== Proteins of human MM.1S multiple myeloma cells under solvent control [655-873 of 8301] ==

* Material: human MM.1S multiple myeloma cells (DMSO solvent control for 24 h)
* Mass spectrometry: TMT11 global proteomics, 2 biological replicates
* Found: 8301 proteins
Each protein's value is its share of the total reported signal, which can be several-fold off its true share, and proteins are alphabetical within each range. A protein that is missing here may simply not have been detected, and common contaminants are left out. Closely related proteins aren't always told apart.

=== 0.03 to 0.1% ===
* ACADM (Medium-chain specific acyl-CoA dehydrogenase, mitochondrial) [P11310]
* ACAP2 (Arf-GAP with coiled-coil, ANK repeat and PH domain-containing protein 2) [Q15057]
* ACO1 (Cytoplasmic aconitate hydratase) [P21399]
* ACTL6A (Actin-like protein 6A) [O96019]
* ADNP (Activity-dependent neuroprotector homeobox protein) [Q9H2P0]
* ADSS2 (Adenylosuccinate synthetase isozyme 2) [P30520]
* AHCTF1 (Protein ELYS) [Q8WYP5]
* AKR1A1 (Aldo-keto reductase family 1 member A1) [P14550]
* AKR1B1 (Aldo-keto reductase family 1 member B1) [P15121]
* ANKRD44 (Serine/threonine-protein phosphatase 6 regulatory ankyrin repeat subunit B) [Q8N8A2]
* ANP32A (Acidic leucine-rich nuclear phosphoprotein 32 family member A) [P39687]
* AP2A2 (AP-2 complex subunit alpha-2) [O94973]
* API5 (Apoptosis inhibitor 5) [Q9BZZ5]
* AQR (RNA helicase aquarius) [O60306]
* ARF1 (ADP-ribosylation factor 1) [P84077]
* ARHGAP1 (Rho GTPase-activating protein 1) [Q07960]
* ARHGEF1 (Rho guanine nucleotide exchange factor 1) [Q92888]
* ATL3 (Atlastin-3) [Q6DD88]
* ATP5F1C (ATP synthase F(1) complex subunit gamma, mitochondrial) [P36542]
* BAZ1B (Tyrosine-protein kinase BAZ1B) [Q9UIG0]
* BCLAF1 (Bcl-2-associated transcription factor 1) [Q9NYF8]
* BPTF (Nucleosome-remodeling factor subunit BPTF) [Q12830]
* BTAF1 (TATA-binding protein-associated factor 172) [O14981]
* CALU (Calumenin) [O43852]
* CAPZB (F-actin-capping protein subunit beta) [P47756]
* CARMIL1 (F-actin-uncapping protein LRRC16A) [Q5VZK9]
* CASP8 (Caspase-8) [Q14790]
* CBR1 (Carbonyl reductase [NADPH] 1) [P16152]
* CCDC88B (Coiled-coil domain-containing protein 88B) [A6NC98]
* CDC37 (Hsp90 co-chaperone Cdc37) [Q16543]
* CDK5RAP3 (CDK5 regulatory subunit-associated protein 3) [Q96JB5]
* CEP350 (Centrosome-associated protein 350) [Q5VT06]
* CHAMP1 (Chromosome alignment-maintaining phosphoprotein 1) [Q96JM3]
* CLIC1 (Chloride intracellular channel protein 1) [O00299]
* CLIC4 (Chloride intracellular channel protein 4) [Q9Y696]
* CLUH (Clustered mitochondria protein homolog) [O75153]
* COPG2 (Coatomer subunit gamma-2) [Q9UBF2]
* CORO1C (Coronin-1C) [Q9ULV4]
* CS (Citrate synthase, mitochondrial) [O75390]
* CUL2 (Cullin-2) [Q13617]
* CUL5 (Cullin-5) [Q93034]
* DDX24 (ATP-dependent RNA helicase DDX24) [Q9GZR7]
* DEK (Protein DEK) [P35659]
* DHX29 (ATP-dependent RNA helicase DHX29) [Q7Z478]
* DHX36 (ATP-dependent DNA/RNA helicase DHX36) [Q9H2U1]
* DIDO1 (Death-inducer obliterator 1) [Q9BTC0]
* DNAJB11 (DnaJ homolog subfamily B member 11) [Q9UBS4]
* DNAJC7 (DnaJ homolog subfamily C member 7) [Q99615]
* ECHS1 (Enoyl-CoA hydratase, mitochondrial) [P30084]
* EIF2AK2 (Interferon-induced, double-stranded RNA-activated protein kinase) [P19525]
* EIF2S1 (Eukaryotic translation initiation factor 2 subunit 1) [P05198]
* EIF3E (Eukaryotic translation initiation factor 3 subunit E) [P60228]
* EIF3H (Eukaryotic translation initiation factor 3 subunit H) [O15372]
* EIF3I (Eukaryotic translation initiation factor 3 subunit I) [Q13347]
* EIF5 (Eukaryotic translation initiation factor 5) [P55010]
* EIF5A/EIF5AL1 (Eukaryotic translation initiation factor 5A-1) [P63241]
* ELP1 (Elongator complex protein 1) [O95163]
* EML4 (Echinoderm microtubule-associated protein-like 4) [Q9HC35]
* EPB41L2 (Band 4.1-like protein 2) [O43491]
* ERP44 (Endoplasmic reticulum resident protein 44) [Q9BS26]
* FAM120A (Constitutive coactivator of PPAR-gamma-like protein 1) [Q9NZB2]
* FRYL (Protein furry homolog-like) [O94915]
* GLDC (Glycine dehydrogenase (decarboxylating), mitochondrial) [P23378]
* GOLGA3 (Golgin subfamily A member 3) [Q08378]
* GOLGA4 (Golgin subfamily A member 4) [Q13439]
* HEXB (Beta-hexosaminidase subunit beta) [P07686]
* HINT1 (Adenosine 5'-monophosphoramidase HINT1) [P49773]
* HNRNPL (Heterogeneous nuclear ribonucleoprotein L) [P14866]
* HSPA1B/HSPA1A (Heat shock 70 kDa protein 1B) [P0DMV9]
* HTT (Huntingtin) [P42858]
* IK (Protein Red) [Q13123]
* INPP5D (Phosphatidylinositol 3,4,5-trisphosphate 5-phosphatase 1) [Q92835]
* IRF4 (Interferon regulatory factor 4) [Q15306]
* KDM3B (Lysine-specific demethylase 3B) [Q7LBC6]
* KIF4A (Chromosome-associated kinesin KIF4A) [O95239]
* LGALS1 (Galectin-1) [P09382]
* LMAN1 (Protein ERGIC-53) [P49257]
* LRRFIP1 (Leucine-rich repeat flightless-interacting protein 1) [Q32MZ4]
* LSS (Lanosterol synthase) [P48449]
* MDC1 (Mediator of DNA damage checkpoint protein 1) [Q14676]
* ME2 (NAD-dependent malic enzyme, mitochondrial) [P23368]
* METAP2 (Methionine aminopeptidase 2) [P50579]
* MMUT (Methylmalonyl-CoA mutase, mitochondrial) [P22033]
* MTOR (Serine/threonine-protein kinase mTOR) [P42345]
* NAPA (Alpha-soluble NSF attachment protein) [P54920]
* NARS1 (Asparagine--tRNA ligase, cytoplasmic) [O43776]
* NCAPG (Condensin complex subunit 3) [Q9BPX3]
* NCAPH (Condensin complex subunit 2) [Q15003]
* NCOR1 (Nuclear receptor corepressor 1) [O75376]
* NDUFS1 (NADH-ubiquinone oxidoreductase 75 kDa subunit, mitochondrial) [P28331]
* NOLC1 (Nucleolar and coiled-body phosphoprotein 1) [Q14978]
* NUP155 (Nuclear pore complex protein Nup155) [O75694]
* NUP50 (Nuclear pore complex protein Nup50) [Q9UKX7]
* PBXIP1 (Pre-B-cell leukemia transcription factor-interacting protein 1) [Q96AQ6]
* PDHB (Pyruvate dehydrogenase E1 component subunit beta, mitochondrial) [P11177]
* PDXDC1 (Pyridoxal-dependent decarboxylase domain-containing protein 1) [Q6P996]
* PMPCB (Mitochondrial-processing peptidase subunit beta) [O75439]
* PPP6R3 (Serine/threonine-protein phosphatase 6 regulatory subunit 3) [Q5H9R7]
* PRKD3 (Serine/threonine-protein kinase D3) [O94806]
* PRPF40A (Pre-mRNA-processing factor 40 homolog A) [O75400]
* PSMC2 (26S proteasome regulatory subunit 7) [P35998]
* PSMD12 (26S proteasome non-ATPase regulatory subunit 12) [O00232]
* PUF60 (Poly(U)-binding-splicing factor PUF60) [Q9UHX1]
* RAB7A (Ras-related protein Rab-7a) [P51149]
* RANGAP1 (Ran GTPase-activating protein 1) [P46060]
* RAP1GDS1 (Rap1 GTPase-GDP dissociation stimulator 1) [P52306]
* RBBP4 (Histone-binding protein RBBP4) [Q09028]
* RBM14 (RNA-binding protein 14) [Q96PK6]
* RFC1 (Replication factor C subunit 1) [P35251]
* RHOA (Transforming protein RhoA) [P61586]
* RNF20 (E3 ubiquitin-protein ligase BRE1A) [Q5VTR2]
* RNF40 (E3 ubiquitin-protein ligase BRE1B) [O75150]
* RNPEP (Aminopeptidase B) [Q9H4A4]
* RO60 (RNA-binding protein RO60) [P10155]
* RPAP3 (RNA polymerase II-associated protein 3) [Q9H6T3]
* RPL17 (Large ribosomal subunit protein uL22) [P18621]
* RPL24 (Large ribosomal subunit protein eL24) [P83731]
* RPS15A (Small ribosomal subunit protein uS8) [P62244]
* RPS9 (Small ribosomal subunit protein uS4) [P46781]
* SAMD9L (Sterile alpha motif domain-containing protein 9-like) [Q8IVG5]
* SEC23IP (SEC23-interacting protein) [Q9Y6Y8]
* SEPTIN6 (Septin-6) [Q14141]
* SNRPD2 (Small nuclear ribonucleoprotein Sm D2) [P62316]
* SNX2 (Sorting nexin-2) [O60749]
* SPAG9 (C-Jun-amino-terminal kinase-interacting protein 4) [O60271]
* SRP54 (Signal recognition particle subunit SRP54) [P61011]
* SRP72 (Signal recognition particle subunit SRP72) [O76094]
* TKFC (Triokinase/FMN cyclase) [Q3LXA3]
* U2SURP (U2 snRNP-associated SURP motif-containing protein) [O15042]
* UBA3 (NEDD8-activating enzyme E1 catalytic subunit) [Q8TBC4]
* UBAP2L (Ubiquitin-associated protein 2-like) [Q14157]
* UMPS (Uridine 5'-monophosphate synthase) [P11172]
* VPS4B (Vacuolar protein sorting-associated protein 4B) [O75351]
* WAPL (Wings apart-like protein homolog) [Q7Z5K2]
* XPNPEP1 (Xaa-Pro aminopeptidase 1) [Q9NQW7]
* YLPM1 (YLP motif-containing protein 1) [P49750]
* YWHAH (14-3-3 protein eta) [Q04917]
* ZC3H15 (Zinc finger CCCH domain-containing protein 15) [Q8WU90]
* ZZEF1 (Zinc finger ZZ-type and EF-hand domain-containing protein 1) [O43149]

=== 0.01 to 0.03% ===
* ACTR2 (Actin-related protein 2) [P61160]
* ADA (Adenosine deaminase) [P00813]
* AFG2A (ATPase family gene 2 protein homolog A) [Q8NB90]
* AHSA1 (Activator of 90 kDa heat shock protein ATPase homolog 1) [O95433]
* AP1G1 (AP-1 complex subunit gamma-1) [O43747]
* ARHGAP30 (Rho GTPase-activating protein 30) [Q7Z6I6]
* ATRX (Transcriptional regulator ATRX) [P46100]
* BANF1 (Barrier-to-autointegration factor) [O75531]
* BCAP31 (B-cell receptor-associated protein 31) [P51572]
* BCCIP (BRCA2 and CDKN1A-interacting protein) [Q9P287]
* BZW1 (eIF5-mimic protein 2) [Q7L1Q6]
* CDC73 (Parafibromin) [Q6P1J9]
* CHAF1A (Chromatin assembly factor 1 subunit A) [Q13111]
* CNN2 (Calponin-2) [Q99439]
* CNP (2',3'-cyclic-nucleotide 3'-phosphodiesterase) [P09543]
* DDX27 (Probable ATP-dependent RNA helicase DDX27) [Q96GQ7]
* DEF6 (Differentially expressed in FDCP 6 homolog) [Q9H4E7]
* DHX8 (ATP-dependent RNA helicase DHX8) [Q14562]
* EDEM3 (ER degradation-enhancing alpha-mannosidase-like protein 3) [Q9BZQ6]
* EFL1 (Elongation factor-like GTPase 1) [Q7Z2Z2]
* EHBP1L1 (EH domain-binding protein 1-like protein 1) [Q8N3D4]
* EHD4 (EH domain-containing protein 4) [Q9H223]
* EIF2A (Eukaryotic translation initiation factor 2A) [Q9BY44]
* ERAP2 (Endoplasmic reticulum aminopeptidase 2) [Q6P179]
* FAM114A2 (Protein FAM114A2) [Q9NRY5]
* FEN1 (Flap endonuclease 1) [P39748]
* G6PD (Glucose-6-phosphate 1-dehydrogenase) [P11413]
* GLOD4 (Glyoxalase domain-containing protein 4) [Q9HC38]
* GNAI2 (Guanine nucleotide-binding protein G(i) subunit alpha-2) [P04899]
* GRIPAP1 (GRIP1-associated protein 1) [Q4V328]
* GRK2 (Beta-adrenergic receptor kinase 1) [P25098]
* GSTO1 (Glutathione S-transferase omega-1) [P78417]
* H1-2 (Histone H1.2) [P16403]
* HLA-A (HLA class I histocompatibility antigen, A alpha chain) [P04439]
* HPRT1 (Hypoxanthine-guanine phosphoribosyltransferase) [P00492]
* HSDL2 (Hydroxysteroid dehydrogenase-like protein 2) [Q6YN16]
* IL16 (Pro-interleukin-16) [Q14005]
* INPP4A (Inositol polyphosphate-4-phosphatase type I A) [Q96PE3]
* IPO9 (Importin-9) [Q96P70]
* JAK1 (Tyrosine-protein kinase JAK1) [P23458]
* KPNA2 (Importin subunit alpha-1) [P52292]
* LUC7L2 (Putative RNA-binding protein Luc7-like 2) [Q9Y383]
* MAP2K3 (Dual specificity mitogen-activated protein kinase kinase 3) [P46734]
* MIA3 (Transport and Golgi organization protein 1 homolog) [Q5JRA6]
* MICAL1 ([F-actin]-monooxygenase MICAL1) [Q8TDZ2]
* MRPL15 (Large ribosomal subunit protein uL15m) [Q9P015]
* NCAPD3 (Condensin-2 complex subunit D3) [P42695]
* NDC80 (Kinetochore protein NDC80 homolog) [O14777]
* OXCT1 (Succinyl-CoA:3-ketoacid coenzyme A transferase 1, mitochondrial) [P55809]
* PARN (Poly(A)-specific ribonuclease PARN) [O95453]
* PARP4 (Protein mono-ADP-ribosyltransferase PARP4) [Q9UKK3]
* PLCG2 (1-phosphatidylinositol 4,5-bisphosphate phosphodiesterase gamma-2) [P16885]
* PRPF19 (Pre-mRNA-processing factor 19) [Q9UMS4]
* PRPS1 (Ribose-phosphate pyrophosphokinase 1) [P60891]
* PSIP1 (PC4 and SFRS1-interacting protein) [O75475]
* PSME1 (Proteasome activator complex subunit 1) [Q06323]
* RABEP1 (Rab GTPase-binding effector protein 1) [Q15276]
* RASA2 (Ras GTPase-activating protein 2) [Q15283]
* RNH1 (Ribonuclease inhibitor) [P13489]
* RPRD2 (Regulation of nuclear pre-mRNA domain-containing protein 2) [Q5VT52]
* RPS10 [A0A1W2PQS6]
* RPS6 (Small ribosomal subunit protein eS6) [P62753]
* RRP1B (Ribosomal RNA processing protein 1 homolog B) [Q14684]
* SAE1 (SUMO-activating enzyme subunit 1) [Q9UBE0]
* SART1 (U4/U6.U5 tri-snRNP-associated protein 1) [O43290]
* SEC24C (Protein transport protein Sec24C) [P53992]
* SEPTIN1 (Septin-1) [Q8WYJ6]
* SLC3A2 (Amino acid transporter heavy chain SLC3A2) [P08195]
* STAG2 (Cohesin subunit SA-2) [Q8N3U4]
* SYNE2 (Nesprin-2) [Q8WXH0]
* TACC1 (Transforming acidic coiled-coil-containing protein 1) [O75410]
* TBCE (Tubulin-specific chaperone E) [Q15813]
* TBL1XR1 (F-box-like/WD repeat-containing protein TBL1XR1) [Q9BZK7]
* TNPO3 (Transportin-3) [Q9Y5L0]
* TRIP11 (Thyroid receptor-interacting protein 11) [Q15643]
* TWF2 (Twinfilin-2) [Q6IBS0]
* UHRF1 (E3 ubiquitin-protein ligase UHRF1) [Q96T88]
* WDR3 (WD repeat-containing protein 3) [Q9UNX4]
* XPO7 (Exportin-7) [Q9UIA9]
* ZFR (Zinc finger RNA-binding protein) [Q96KR1]